**C8b (Complement component C8 beta chain), Mus musculus**

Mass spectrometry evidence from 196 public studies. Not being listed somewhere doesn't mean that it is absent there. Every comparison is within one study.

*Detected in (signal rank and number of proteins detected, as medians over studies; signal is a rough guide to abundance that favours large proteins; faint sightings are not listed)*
- synovial fluid | no. 58 of 2000 (1 study)
- blood serum | no. 55 of 350 (7 studies, 48 to 130)
- efferent mesenteric lymph | no. 56 of 350 (1 study)
- ascites | no. 130 of 1500 (2 studies, 120 to 140)
- afferent mesenteric lymph | no. 65 of 330 (1 study)
- blood plasma | no. 110 of 450 (20 studies, middle half 88 to 170)
- bronchoalveolar lavage fluid | no. 280 of 1900 (2 studies, 200 to 360)
- cerebrospinal fluid | no. 310 of 1500 (6 studies, 160 to 530)
- blood plasma (Mus musculus with Candida albicans) | no. 210 of 450 (1 study)
- tendon | no. 600 of 2300 (1 study)
- left atrium | no. 980 of 5500 (1 study)
- feces (microbial community with Mus musculus) | no. 390 of 750 (1 study)
- urine | no. 780 of 2000 (1 study)
- subcutaneous white adipose tissue | no. 1500 of 6100 (3 studies, 1500 to 1600)
- diaphragm | no. 1500 of 6100 (1 study)
- right ventricle | no. 1500 of 5100 (1 study)
- gonadal adipose tissue | no. 1700 of 6400 (1 study)
- gonadal white adipose tissue | no. 690 of 1000 (1 study)
- heart left ventricle | no. 1700 of 5000 (3 studies, 1000 to 1900)
- skin | no. 1200 of 2600 (2 studies, 1200 to 1300)
- adipose tissue | no. 2000 of 6500 (1 study)
- epididymal white adipose tissue | no. 1800 of 4800 (5 studies, 790 to 4100)
- bloodstream-form parasites (Trypanosoma brucei brucei with Mus musculus) | no. 1900 of 5300 (1 study)
- lung | no. 2200 of 6300 (11 studies, middle half 1800 to 2700)
- hepatocytes | no. 2300 of 6600 (3 studies, 1800 to 3900)
- visceral adipose tissue | no. 2600 of 8700 (1 study)
- paw skin | no. 2400 of 6900 (2 studies, 1800 to 2900)
- heart | no. 1800 of 4100 (16 studies, middle half 1300 to 2000)
- neuroblastoma tumor | no. 2600 of 8200 (2 studies, 2100 to 3100)
- cecal submucosal edema | no. 1300 of 2100 (1 study)
- pancreatic islets | no. 2500 of 7200 (4 studies, 1900 to 3200)
- thoracic aorta | no. 2700 of 7900 (1 study)
- right atrium | no. 2200 of 5500 (2 studies, 970 to 3500)
- liver | no. 2200 of 5200 (61 studies, middle half 1700 to 3000)
- saliva | no. 1600 of 2700 (1 study)
- sciatic nerve | no. 2700 of 6700 (4 studies, 2100 to 2900)
- rectus femoris muscle | no. 1700 of 2700 (1 study)
- left ventricle | no. 2300 of 4900 (2 studies, 1400 to 3200)
- subcutaneous adipose tissue | no. 2600 of 6200 (2 studies, 2500 to 2700)
- skeletal muscle | no. 2200 of 3600 (1 study)
- kidney | no. 2800 of 5800 (8 studies, middle half 2400 to 3000)
- lung tumor | no. 2600 of 4400 (1 study)
- small intestine | no. 3300 of 6900 (1 study)
- soleus muscle | no. 2900 of 4900 (4 studies, 1900 to 3100)
- brown adipose tissue | no. 3000 of 5300 (6 studies, 830 to 3900)
- bone marrow | no. 3600 of 7600 (2 studies, 2900 to 4400)
- stomach | no. 3500 of 7100 (1 study)
- pancreas | no. 3700 of 7900 (1 study)
- cerebral cortex | no. 3500 of 6800 (1 study)
- calvaria | no. 3000 of 4600 (1 study)
- glomeruli | no. 4400 of 9700 (1 study)
- kidney glomerulus | no. 4300 of 8800 (1 study)
- testis | no. 4300 of 8400 (3 studies, 3000 to 4900)
- thymus | no. 4500 of 8000 (1 study)
- spleen | no. 4600 of 8300 (3 studies, 3900 to 4700)
- large intestine | no. 4400 of 7300 (1 study)
- colon | no. 4800 of 8200 (2 studies, 3600 to 5900)
- colon epithelial cells | no. 4700 of 7700 (1 study)
- dorsal root ganglion | no. 5100 of 8800 (2 studies, 3800 to 6300)
- brain | no. 4900 of 8000 (2 studies, 2900 to 6900)
- mammary xenograft tumor (Homo sapiens with Mus musculus) | no. 5200 of 8100 (1 study)

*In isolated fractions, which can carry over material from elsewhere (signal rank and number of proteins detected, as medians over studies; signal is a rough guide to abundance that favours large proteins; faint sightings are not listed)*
- blood serum, depleted of abundant proteins | no. 130 of 740 (5 studies, 51 to 350)
- blood serum, glycoprotein enrichment | no. 120 of 600 (1 study)
- blood serum, HDL | no. 170 of 610 (1 study)
- blood plasma, extracellular vesicles | no. 330 of 1700 (2 studies, 240 to 420)
- heart left ventricle, soluble fraction | no. 1100 of 3800 (1 study)

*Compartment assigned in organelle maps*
- nucleus (UniProt gives secreted and target cell membrane) | liver

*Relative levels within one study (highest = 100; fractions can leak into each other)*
- liver 100, kidney 77, brain 42
- subcutaneous white adipose tissue 100, lung 84, gonadal adipose tissue 74, heart 73, down to brain 11
- paw skin 100, sciatic nerve 61, dorsal root ganglion 28, dorsal spinal cord 4

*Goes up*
- amniotic fluid of mouse fetuses | day 15 vs day 13 | 6.5× (n=3)
- amniotic fluid of mouse fetuses | day 17 vs day 11 | 10× (n=3)
- blood plasma of male C57BL/6J mice | endurance exercise vs no exercise, both on a high-fat diet | 2× (n=11)
- blood plasma of male C57BL/6J mice | high-intensity interval training vs no exercise, both on a high-fat diet | 1.9× (n=8)
- blood plasma of aged female C57BL/6J mice | HFpEF model (high-fat diet plus angiotensin II, vehicle) vs sham control on chow | 6.9× (n=6)
- kidney of adult mice | unilateral ureteral obstruction vs sham operation | 15× (n=5)
- kidney of C57BL/6J mice | 4 weeks vs 1 week of age | 1.7× (n=10)
- kidney of male mice | ischemia-reperfusion injury vs sham, both on control diet | 1.6× (n=3)
- kidney of male mice | ischemia-reperfusion injury vs sham, both on methionine-deprived diet | 1.6× (n=3)
- isolated glomeruli of mice | anti-THSD7A IgG vs control IgG, in wild-type mice | 1.7× (n=7)
- liver of C57BL/6J mice | 4 weeks vs 1 week of age | 3.6× (n=10)
- liver of mice | treadmill exercise training vs sedentary, both on a high-fat diet | 2.5× (n=8)
- whole lung of C57BL/6 mice | old (24 months) vs young (3 months) | quantified only in old (n=4)
- lung of adult C57BL/6J mice | bleomycin (21 days) vs PBS, in wild type | 1.7× (n=3)
- pancreas of mice | cerulein-induced acute pancreatitis vs sham | 3.4× (n=6)
- right ventricle of mice | Pkp2 conditional knockout vs control | 1.5× (n=5)
- skin of mice | skin incision vs sham | 3.6× (n=3)
- spleen of C57BL/6J mice | 4 weeks vs 1 week of age | quantified only in 4 weeks (n=10)

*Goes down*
- primary B cells from mouse lymph nodes | activated vs naive | quantified only in Naive (n=3)
- B cells purified from lymph nodes of adult C57BL/6 mice | anti-IgM (40 h) vs naive | quantified only in naive (n=3)
- B cells purified from lymph nodes of adult C57BL/6 mice | anti-IgM + IL-4 (40 h) vs naive | quantified only in naive (n=3)
- blood plasma of male C57BL/6J mice | high-fat diet vs chow diet, both without exercise | 2.1× (n=11)
- blood plasma of haptoglobin-knockout mice | 12 days after Trypanosoma brucei brucei infection vs before infection, in haptoglobin-knockout mice | 2× (n=3)
- serum of adult male DBA/2 mice | malaria-associated ARDS at 7 days post-infection vs uninfected control | 2.7× (n=4)
- serum of adult male DBA/2 mice | malaria-associated ARDS at 9 days post-infection vs uninfected control | 3.2× (n=4)
- DTT/ACN-treated serum of adult male DBA/2 mice | malaria-associated ARDS at 7 days post-infection vs uninfected control | 5.6× (n=4)
- DTT/ACN-treated serum of adult male DBA/2 mice | malaria-associated ARDS at 9 days post-infection vs uninfected control | 8.8× (n=4); this study has 2 more such comparisons
- blood serum of adult male C57BL/6JCrl mice | adenine-induced chronic kidney disease vs control diet, both vehicle-treated | 2.3× (n=5)
- interscapular brown adipose tissue of mice | high-fat diet vs normal chow diet | 2.5× (n=4)
- brown adipose tissue of adult male C57BL/6J mice | diet-induced obesity (high-fat diet) vs normal chow control | 1.9× (n=6)
- epididymal visceral white adipose tissue of mice | 8 weeks high-fat diet vs 8 weeks regular chow | 2.5× (n=5)
- epididymal visceral white adipose tissue of mice | 4 weeks high-fat diet then 4 weeks chow vs 8 weeks regular chow | 4.4× (n=5)
- primary hepatocytes isolated from mouse liver, cultured | Lrrc58 siRNA B vs scramble siRNA | 1.3× (n=5)
- inguinal white adipose tissue of adult male C57BL/6J mice | high-fat diet-induced obesity vs chow-fed control | 3.2× (n=5)
- extracellular vesicles from J774 mouse macrophage cultures | Coxiella burnetii infection vs uninfected | 1.8×
- kidney of male mice | methionine-deprived diet vs control diet, both after ischemia-reperfusion injury | 1.6× (n=3)
- livers of 5-week-old HyD-LIR flox/flox mice | hepatocyte-specific HyD-LIR-Venus expression (Alb-Cre) vs HyD-LIR flox/flox control without Cre | 4.2×
- liver of mice fed a choline-deficient, L-amino acid-defined, high-fat diet | CGI-58 ASO vs control ASO, both on CDAHFD | 1.6× (n=6)
- liver of male C57BL/6 mice | CCl4 vs olive oil control | 1.4× (n=3)
- ultrapure mitochondria isolated from liver of adult male C57BL/6N mice on a chow diet | IMT vs vehicle, both on a chow diet | 2.1× (n=3)
- liver of mice | liver-specific Lonp1 knockout vs wild type | 4.2× (n=3)
- liver of adult male mice | fast food-mimicking diet vs low-fat diet, both at 22 °C for 24 weeks | 2.6× (n=6)
- liver of mice | high-fat diet vs low-fat diet | 1.7× (n=5)
- liver of mice | high-fat diet vs normal chow diet | 3.9× (n=8)
- lung of adult C57BL/6J mice | Adh5 knockout vs wild type, both bleomycin-treated | 1.7× (n=3)
- paw skin (dermis and epidermis) of C57BL/6J mice | 14-week-old vs 4-week-old females | 1.6× (n=4)
- subcutaneous white adipose tissue of adult male C57BL/6 mice | high-fat diet vs control diet | 2.5× (n=6)

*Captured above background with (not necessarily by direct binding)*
- streptavidin pull-downs of blood plasma from mice with hepatocyte-targeted AAV-TBG TurboID | ER-targeted TurboID vs control AAV | 6.5× (n=3)
- streptavidin pull-downs of blood plasma from mice with hepatocyte-targeted AAV-TBG TurboID | membrane-tethered TurboID vs control AAV | 5.8× (n=3)

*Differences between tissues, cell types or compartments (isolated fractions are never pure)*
- Mus musculus | dorsal spinal cord vs dorsal root ganglia | 6.1× lower (n=6)
- Mus musculus | kidney vs brain | 1.8× higher (n=2)
- Mus musculus | kidney vs brain | 1.4× higher (n=2)
- Mus musculus nuclear extract | kidney vs liver, ZT10 | 3.3× lower (n=3)
- heart tissue of mice | left atrium vs left ventricle | 1.7× higher (n=3)
- Mus musculus | liver vs brain | 2.4× higher (n=2)
- heart tissue of mice | right atrium vs right ventricle | 2× higher (n=3)